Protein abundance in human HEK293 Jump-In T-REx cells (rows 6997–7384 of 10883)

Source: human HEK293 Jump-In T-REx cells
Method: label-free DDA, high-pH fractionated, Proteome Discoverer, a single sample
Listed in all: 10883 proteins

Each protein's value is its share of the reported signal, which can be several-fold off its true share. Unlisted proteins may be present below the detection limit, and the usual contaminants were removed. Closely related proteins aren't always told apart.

6997. NAF1 [Q96HR8]  5.3 ppm
6998. ZIC2 [O95409]  5.3 ppm
6999. ZFAND2B [Q8WV99]  5.3 ppm
7000. GAS2L1 [Q99501]  5.3 ppm
7001. RYBP [Q8N488]  5.3 ppm
7002. CDR2 [Q01850]  5.3 ppm
7003. ATP13A2 [Q9NQ11]  5.3 ppm
7004. FCHSD2 [O94868]  5.3 ppm
7005. APOBEC3C [Q9NRW3]  5.3 ppm
7006. PHF19 [Q5T6S3]  5.3 ppm
7007. AMOTL1 [Q8IY63]  5.3 ppm
7008. CASTOR2 [A6NHX0]  5.3 ppm
7009. STEAP2 [Q8NFT2]  5.3 ppm
7010. SLC7A6 [Q92536]  5.2 ppm
7011. IFT25 [Q9Y547]  5.2 ppm
7012. FBXO45 [P0C2W1]  5.2 ppm
7013. RESF1 [Q9HCM1]  5.2 ppm
7014. NECTIN3 [Q9NQS3]  5.2 ppm
7015. TTC31 [Q49AM3]  5.2 ppm
7016. ZBTB1 [Q9Y2K1]  5.2 ppm
7017. ATF2 [P15336]  5.2 ppm
7018. CEP164 [Q9UPV0]  5.2 ppm
7019. ZFYVE19 [Q96K21]  5.2 ppm
7020. PIGH [Q14442]  5.2 ppm
7021. GPC3 [P51654]  5.2 ppm
7022. IER3IP1 [Q9Y5U9]  5.2 ppm
7023. HPS4 [Q9NQG7]  5.2 ppm
7024. PARP16 [Q8N5Y8]  5.2 ppm
7025. SMURF1 [Q9HCE7]  5.2 ppm
7026. TICAM1 [Q8IUC6]  5.2 ppm
7027. PLA2G4A [P47712]  5.2 ppm
7028. ARHGEF26 [Q96DR7]  5.2 ppm
7029. CERS1 [P27544]  5.2 ppm
7030. CORO2A [Q92828]  5.2 ppm
7031. PIK3CD [O00329]  5.2 ppm
7032. DOP1A [Q5JWR5]  5.2 ppm
7033. ABHD3 [Q8WU67]  5.2 ppm
7034. TRPC4AP [Q8TEL6]  5.2 ppm
7035. ZFP1 [Q6P2D0]  5.2 ppm
7036. CARMIL2 [Q6F5E8]  5.2 ppm
7037. CENPS [Q8N2Z9]  5.2 ppm
7038. TPGS1 [Q6ZTW0]  5.2 ppm
7039. TMEM38B [Q9NVV0]  5.2 ppm
7040. GTF2IRD1 [Q9UHL9]  5.1 ppm
7041. TRPM7 [Q96QT4]  5.1 ppm
7042. LRRC15 [Q8TF66]  5.1 ppm
7043. SH2B1 [Q9NRF2]  5.1 ppm
7044. PROX1 [Q92786]  5.1 ppm
7045. FKBPL [Q9UIM3]  5.1 ppm
7046. CENPO [Q9BU64]  5.1 ppm
7047. AGPAT2 [O15120]  5.1 ppm
7048. WASF3 [Q9UPY6]  5.1 ppm
7049. FMN1 [Q68DA7]  5.1 ppm
7050. NAA80 [Q93015]  5.1 ppm
7051. CARD10 [Q9BWT7]  5.1 ppm
7052. AGO3 [Q9H9G7]  5.1 ppm
7053. TRIM37 [O94972]  5.1 ppm
7054. DIXDC1 [Q155Q3]  5.1 ppm
7055. ZNF250 [P15622]  5.1 ppm
7056. IFT46 [Q9NQC8]  5.1 ppm
7057. NHS [Q6T4R5]  5.1 ppm
7058. DENND2D [Q9H6A0]  5.1 ppm
7059. DGKD [Q16760]  5.1 ppm
7060. ARHGAP10 [A1A4S6]  5.1 ppm
7061. CMC2 [Q9NRP2]  5.1 ppm
7062. ATXN7L3 [Q14CW9]  5.1 ppm
7063. LAMTOR2 [Q9Y2Q5]  5.1 ppm
7064. AURKAIP1 [Q9NWT8]  5.1 ppm
7065. ABLIM3 [O94929]  5.1 ppm
7066. RHOBTB3 [O94955]  5.1 ppm
7067. SOWAHB [A6NEL2]  5.1 ppm
7068. UGT1A6 [P19224]  5.1 ppm
7069. RNF187 [Q5TA31]  5 ppm
7070. GPC4 [O75487]  5 ppm
7071. COX7B [P24311]  5 ppm
7072. KAT14 [Q9H8E8]  5 ppm
7073. CPM [P14384]  5 ppm
7074. AFF3 [P51826]  5 ppm
7075. FCSK [Q8N0W3]  5 ppm
7076. QSOX1 [O00391]  5 ppm
7077. IFT88 [Q13099]  5 ppm
7078. RASSF1 [Q9NS23]  5 ppm
7079. PSEN1 [P49768]  5 ppm
7080. NRAS [P01111]  5 ppm
7081. SRSF8 [Q9BRL6]  5 ppm
7082. KBTBD2 [Q8IY47]  5 ppm
7083. GPRC5C [Q9NQ84]  5 ppm
7084. RUNX3 [Q13761]  5 ppm
7085. ARL13B [Q3SXY8]  5 ppm
7086. DPH3 [Q96FX2]  5 ppm
7087. ABCA2 [Q9BZC7]  5 ppm
7088. GON4L [Q3T8J9]  5 ppm
7089. PAX6 [P26367]  5 ppm
7090. SLC20A1 [Q8WUM9]  5 ppm
7091. CNOT6L [Q96LI5]  5 ppm
7092. HSCB [Q8IWL3]  5 ppm
7093. MDP1 [Q86V88]  4.9 ppm
7094. KIT [P10721]  4.9 ppm
7095. ELOVL5 [Q9NYP7]  4.9 ppm
7096. DNLZ [Q5SXM8]  4.9 ppm
7097. PSMB9 [P28065]  4.9 ppm
7098. BANP [Q8N9N5]  4.9 ppm
7099. INO80B [Q9C086]  4.9 ppm
7100. ACAD10 [Q6JQN1]  4.9 ppm
7101. SLC7A5 [Q01650]  4.9 ppm
7102. ABTB2 [Q8N961]  4.9 ppm
7103. ARL6IP6 [Q8N6S5]  4.9 ppm
7104. B3GALT6 [Q96L58]  4.9 ppm
7105. WWC1 [Q8IX03]  4.9 ppm
7106. MARCHF7 [Q9H992]  4.9 ppm
7107. ZNF189 [O75820]  4.9 ppm
7108. ATF6 [P18850]  4.9 ppm
7109. CEP120 [Q8N960]  4.9 ppm
7110. SRXN1 [Q9BYN0]  4.9 ppm
7111. TAF12 [Q16514]  4.9 ppm
7112. FBLN1 [P23142]  4.9 ppm
7113. ABITRAM [Q9NX38]  4.9 ppm
7114. CYBRD1 [Q53TN4]  4.9 ppm
7115. ARMC5 [Q96C12]  4.9 ppm
7116. SLC30A5 [Q8TAD4]  4.9 ppm
7117. EHD2 [Q9NZN4]  4.9 ppm
7118. AP1AR [Q63HQ0]  4.9 ppm
7119. ATF7 [P17544]  4.9 ppm
7120. COL1A1 [P02452]  4.9 ppm
7121. CDK18 [Q07002]  4.9 ppm
7122. TMEM181 [Q9P2C4]  4.9 ppm
7123. ELMO1 [Q92556]  4.9 ppm
7124. C6orf132 [Q5T0Z8]  4.9 ppm
7125. FAAH [O00519]  4.9 ppm
7126. NGRN [Q9NPE2]  4.9 ppm
7127. RBM23 [Q86U06]  4.8 ppm
7128. TMEM41B [Q5BJD5]  4.8 ppm
7129. RCN3 [Q96D15]  4.8 ppm
7130. ICA1 [Q05084]  4.8 ppm
7131. L1CAM [P32004]  4.8 ppm
7132. COX17 [Q14061]  4.8 ppm
7133. MTERF2 [Q49AM1]  4.8 ppm
7134. IL6ST [P40189]  4.8 ppm
7135. ST14 [Q9Y5Y6]  4.8 ppm
7136. KIF18A [Q8NI77]  4.8 ppm
7137. TADA2A [O75478]  4.8 ppm
7138. PARL [Q9H300]  4.8 ppm
7139. PIK3C2B [O00750]  4.8 ppm
7140. DCAF12 [Q5T6F0]  4.8 ppm
7141. DSTYK [Q6XUX3]  4.8 ppm
7142. USP37 [Q86T82]  4.8 ppm
7143. SEL1L3 [Q68CR1]  4.8 ppm
7144. DESI1 [Q6ICB0]  4.8 ppm
7145. ZNF407 [Q9C0G0]  4.8 ppm
7146. CHST9 [Q7L1S5]  4.8 ppm
7147. NAA38 [Q9BRA0]  4.8 ppm
7148. LNX2 [Q8N448]  4.8 ppm
7149. TNK1 [Q13470]  4.8 ppm
7150. FUNDC2 [Q9BWH2]  4.8 ppm
7151. CBLB [Q13191]  4.8 ppm
7152. NHLRC3 [Q5JS37]  4.8 ppm
7153. UBA7 [P41226]  4.8 ppm
7154. HOMEZ [Q8IX15]  4.8 ppm
7155. TMBIM1 [Q969X1]  4.8 ppm
7156. ZNF45 [Q02386]  4.8 ppm
7157. TRIM13 [O60858]  4.7 ppm
7158. TRAPPC2B [P0DI82]  4.7 ppm
7159. PACC1 [Q9H813]  4.7 ppm
7160. COP1 [Q8NHY2]  4.7 ppm
7161. GPD1 [P21695]  4.7 ppm
7162. ZMIZ1 [Q9ULJ6]  4.7 ppm
7163. UBXN2A [P68543]  4.7 ppm
7164. FAM111A [Q96PZ2]  4.7 ppm
7165. CNTROB [Q8N137]  4.7 ppm
7166. RMDN2 [Q96LZ7]  4.7 ppm
7167. AKTIP [Q9H8T0]  4.7 ppm
7168. JUND [P17535]  4.7 ppm
7169. RPP21 [Q9H633]  4.7 ppm
7170. TGM2 [P21980]  4.7 ppm
7171. C4orf33 [Q8N1A6]  4.7 ppm
7172. ST3GAL4 [Q11206]  4.7 ppm
7173. ARHGAP39 [Q9C0H5]  4.7 ppm
7174. BLOC1S1 [P78537]  4.7 ppm
7175. ACSL6 [Q9UKU0]  4.7 ppm
7176. ID4 [P47928]  4.7 ppm
7177. LETMD1 [Q6P1Q0]  4.7 ppm
7178. ATF1 [P18846]  4.7 ppm
7179. RSPRY1 [Q96DX4]  4.7 ppm
7180. S100A16 [Q96FQ6]  4.7 ppm
7181. ACD [Q96AP0]  4.6 ppm
7182. SLC30A6 [Q6NXT4]  4.6 ppm
7183. ZEB1 [P37275]  4.6 ppm
7184. DEPDC7 [Q96QD5]  4.6 ppm
7185. GRTP1 [Q5TC63]  4.6 ppm
7186. FN3K [Q9H479]  4.6 ppm
7187. B3GNTL1 [Q67FW5]  4.6 ppm
7188. TNFAIP8 [O95379]  4.6 ppm
7189. RAMAC [Q9BTL3]  4.6 ppm
7190. HOXA11 [P31270]  4.6 ppm
7191. GALNT6 [Q8NCL4]  4.6 ppm
7192. MON1A [Q86VX9]  4.6 ppm
7193. DDX11 [Q96FC9]  4.6 ppm
7194. COA4 [Q9NYJ1]  4.6 ppm
7195. ZNF182 [P17025]  4.6 ppm
7196. APOBEC3F [Q8IUX4]  4.6 ppm
7197. ACOT11 [Q8WXI4]  4.6 ppm
7198. DHRS13 [Q6UX07]  4.6 ppm
7199. CHSY1 [Q86X52]  4.6 ppm
7200. TSTD2 [Q5T7W7]  4.6 ppm
7201. DGKQ [P52824]  4.6 ppm
7202. BCL2L12 [Q9HB09]  4.6 ppm
7203. CDC42SE1 [Q9NRR8]  4.6 ppm
7204. ZBTB24 [O43167]  4.6 ppm
7205. CLDND1 [Q9NY35]  4.6 ppm
7206. RFFL [Q8WZ73]  4.6 ppm
7207. ING3 [Q9NXR8]  4.6 ppm
7208. TTPAL [Q9BTX7]  4.6 ppm
7209. MXRA8 [Q9BRK3]  4.6 ppm
7210. IFT52 [Q9Y366]  4.6 ppm
7211. BCL2L2 [Q92843]  4.6 ppm
7212. OGFOD3 [Q6PK18]  4.5 ppm
7213. ARAP3 [Q8WWN8]  4.5 ppm
7214. SCNM1 [Q9BWG6]  4.5 ppm
7215. NUDT4 [Q9NZJ9]  4.5 ppm
7216. TPST2 [O60704]  4.5 ppm
7217. GEMIN7 [Q9H840]  4.5 ppm
7218. PRR11 [Q96HE9]  4.5 ppm
7219. NPRL2 [Q8WTW4]  4.5 ppm
7220. FERRY3 [Q9NQ89]  4.5 ppm
7221. PMAIP1 [Q13794]  4.5 ppm
7222. ARV1 [Q9H2C2]  4.5 ppm
7223. KAT6B [Q8WYB5]  4.5 ppm
7224. MED31 [Q9Y3C7]  4.5 ppm
7225. APOBEC3B [Q9UH17]  4.5 ppm
7226. RBM18 [Q96H35]  4.5 ppm
7227. ZNHIT3 [Q15649]  4.5 ppm
7228. HEXIM2 [Q96MH2]  4.5 ppm
7229. PRPF40B [Q6NWY9]  4.5 ppm
7230. REEP1 [Q9H902]  4.5 ppm
7231. ZNF664 [Q8N3J9]  4.5 ppm
7232. MKNK2 [Q9HBH9]  4.5 ppm
7233. ENTPD5 [O75356]  4.5 ppm
7234. DGKA [P23743]  4.5 ppm
7235. BTRC [Q9Y297]  4.5 ppm
7236. AASDH [Q4L235]  4.5 ppm
7237. NAB1 [Q13506]  4.5 ppm
7238. STK35 [Q8TDR2]  4.5 ppm
7239. TLX1 [P31314]  4.5 ppm
7240. FZD6 [O60353]  4.5 ppm
7241. SIRT7 [Q9NRC8]  4.5 ppm
7242. ANKRD12 [Q6UB98]  4.5 ppm
7243. DPF1 [Q92782]  4.5 ppm
7244. MBD4 [O95243]  4.5 ppm
7245. CCN1 [O00622]  4.5 ppm
7246. NOTCH3 [Q9UM47]  4.5 ppm
7247. NEIL2 [Q969S2]  4.5 ppm
7248. PHLPP2 [Q6ZVD8]  4.5 ppm
7249. ZNF639 [Q9UID6]  4.5 ppm
7250. SNX25 [Q9H3E2]  4.5 ppm
7251. GNPTG [Q9UJJ9]  4.5 ppm
7252. CARD19 [Q96LW7]  4.5 ppm
7253. SLC35F2 [Q8IXU6]  4.5 ppm
7254. DNAJB2 [P25686]  4.4 ppm
7255. SNX11 [Q9Y5W9]  4.4 ppm
7256. NDUFB2 [O95178]  4.4 ppm
7257. PNKD [Q8N490]  4.4 ppm
7258. TENT4A [Q5XG87]  4.4 ppm
7259. RAP2B [P61225]  4.4 ppm
7260. CHFR [Q96EP1]  4.4 ppm
7261. SLC27A1 [Q6PCB7]  4.4 ppm
7262. DOCK8 [Q8NF50]  4.4 ppm
7263. TMEM63A [O94886]  4.4 ppm
7264. BCL7C [Q8WUZ0]  4.4 ppm
7265. SLC25A25 [Q6KCM7]  4.4 ppm
7266. MSANTD2 [Q6P1R3]  4.4 ppm
7267. DMRT1 [Q9Y5R6]  4.4 ppm
7268. ARHGAP45 [Q92619]  4.4 ppm
7269. ZRANB3 [Q5FWF4]  4.4 ppm
7270. VMA12 [Q8N511]  4.4 ppm
7271. AGA [P20933]  4.4 ppm
7272. CMPK2 [Q5EBM0]  4.4 ppm
7273. RUBCN [Q92622]  4.4 ppm
7274. TEC [P42680]  4.4 ppm
7275. ZNF652 [Q9Y2D9]  4.4 ppm
7276. MICB [Q29980]  4.4 ppm
7277. CAPN5 [O15484]  4.4 ppm
7278. SLC26A2 [P50443]  4.4 ppm
7279. RGL3 [Q3MIN7]  4.4 ppm
7280. APBB2 [Q92870]  4.4 ppm
7281. FURIN [P09958]  4.4 ppm
7282. ERCC8 [Q13216]  4.4 ppm
7283. NRGN [Q92686]  4.4 ppm
7284. RND3 [P61587]  4.4 ppm
7285. GDA [Q9Y2T3]  4.4 ppm
7286. TESC [Q96BS2]  4.4 ppm
7287. EEF1AKMT2 [Q5JPI9]  4.4 ppm
7288. LPCAT4 [Q643R3]  4.4 ppm
7289. SERPINB8 [P50452]  4.4 ppm
7290. ZFP36L1 [Q07352]  4.4 ppm
7291. ARRB1 [P49407]  4.4 ppm
7292. ZER1 [Q7Z7L7]  4.4 ppm
7293. PDE4D [Q08499]  4.3 ppm
7294. ZCCHC4 [Q9H5U6]  4.3 ppm
7295. TRIM36 [Q9NQ86]  4.3 ppm
7296. R3HDM2 [Q9Y2K5]  4.3 ppm
7297. ESRRA [P11474]  4.3 ppm
7298. EFCAB7 [A8K855]  4.3 ppm
7299. HLA-A [P04439]  4.3 ppm
7300. SULT2B1 [O00204]  4.3 ppm
7301. ZNF446 [Q9NWS9]  4.3 ppm
7302. METTL6 [Q8TCB7]  4.3 ppm
7303. CHCHD5 [Q9BSY4]  4.3 ppm
7304. HSBP1 [O75506]  4.3 ppm
7305. ALDH3A1 [P30838]  4.3 ppm
7306. GLT8D2 [Q9H1C3]  4.3 ppm
7307. METTL9 [Q9H1A3]  4.3 ppm
7308. FASTKD3 [Q14CZ7]  4.3 ppm
7309. MRPL36 [Q9P0J6]  4.3 ppm
7310. SKIL [P12757]  4.3 ppm
7311. DENND4B [O75064]  4.3 ppm
7312. SERF2 [P84101]  4.3 ppm
7313. STING1 [Q86WV6]  4.3 ppm
7314. POLR2K [P53803]  4.3 ppm
7315. PPP4R4 [Q6NUP7]  4.3 ppm
7316. ZFYVE27 [Q5T4F4]  4.3 ppm
7317. TAPT1 [Q6NXT6]  4.3 ppm
7318. KXD1 [Q9BQD3]  4.3 ppm
7319. LDAF1 [Q96B96]  4.3 ppm
7320. GNG7 [O60262]  4.3 ppm
7321. RECK [O95980]  4.3 ppm
7322. TGFBI [Q15582]  4.3 ppm
7323. TYRO3 [Q06418]  4.3 ppm
7324. DPH6 [Q7L8W6]  4.3 ppm
7325. ASF1A [Q9Y294]  4.3 ppm
7326. SGSM3 [Q96HU1]  4.3 ppm
7327. CCDC92 [Q53HC0]  4.3 ppm
7328. ELAVL2 [Q12926]  4.3 ppm
7329. NTAN1 [Q96AB6]  4.3 ppm
7330. TRPV2 [Q9Y5S1]  4.3 ppm
7331. LTBP1 [Q14766]  4.3 ppm
7332. SZT2 [Q5T011]  4.3 ppm
7333. POP7 [O75817]  4.3 ppm
7334. CEP89 [Q96ST8]  4.2 ppm
7335. HOXD11 [P31277]  4.2 ppm
7336. RCOR2 [Q8IZ40]  4.2 ppm
7337. UBE2B [P63146]  4.2 ppm
7338. LPIN3 [Q9BQK8]  4.2 ppm
7339. NRIP1 [P48552]  4.2 ppm
7340. MEGF9 [Q9H1U4]  4.2 ppm
7341. ZFAND3 [Q9H8U3]  4.2 ppm
7342. FBXL14 [Q8N1E6]  4.2 ppm
7343. DHRS2 [Q13268]  4.2 ppm
7344. MIER3 [Q7Z3K6]  4.2 ppm
7345. GUCY1B1 [Q02153]  4.2 ppm
7346. PCGF2 [P35227]  4.2 ppm
7347. ZNF829 [Q3KNS6]  4.2 ppm
7348. TCP11L2 [Q8N4U5]  4.2 ppm
7349. SHROOM2 [Q13796]  4.2 ppm
7350. ZNF724 [A8MTY0]  4.2 ppm
7351. ZNF107 [Q9UII5]  4.2 ppm
7352. DNAJC14 [Q6Y2X3]  4.2 ppm
7353. GLYCTK [Q8IVS8]  4.2 ppm
7354. ADAMTS17 [Q8TE56]  4.2 ppm
7355. TMCC1 [O94876]  4.2 ppm
7356. ATG4C [Q96DT6]  4.2 ppm
7357. CCDC28A [Q8IWP9]  4.2 ppm
7358. TAF3 [Q5VWG9]  4.2 ppm
7359. EPC1 [Q9H2F5]  4.2 ppm
7360. CTC1 [Q2NKJ3]  4.2 ppm
7361. C6orf47 [O95873]  4.2 ppm
7362. FAM200C [Q8IZ13]  4.2 ppm
7363. TSPAN14 [Q8NG11]  4.2 ppm
7364. ATG10 [Q9H0Y0]  4.2 ppm
7365. SLC25A51 [Q9H1U9]  4.2 ppm
7366. IFIT3 [O14879]  4.2 ppm
7367. TMEM185B [Q9H7F4]  4.2 ppm
7368. SLC35E1 [Q96K37]  4.2 ppm
7369. CES1 [P23141]  4.2 ppm
7370. SESTD1 [Q86VW0]  4.2 ppm
7371. PAGE5 [Q96GU1]  4.1 ppm
7372. SPRTN [Q9H040]  4.1 ppm
7373. FOXM1 [Q08050]  4.1 ppm
7374. GMFG [O60234]  4.1 ppm
7375. KIAA0586 [Q9BVV6]  4.1 ppm
7376. ZBTB9 [Q96C00]  4.1 ppm
7377. LYST [Q99698]  4.1 ppm
7378. BRWD1 [Q9NSI6]  4.1 ppm
7379. RETREG3 [Q86VR2]  4.1 ppm
7380. MAN2B2 [Q9Y2E5]  4.1 ppm
7381. NKAPD1 [Q6ZUT1]  4.1 ppm
7382. LRRC45 [Q96CN5]  4.1 ppm
7383. ZNF669 [Q96BR6]  4.1 ppm
7384. USP20 [Q9Y2K6]  4.1 ppm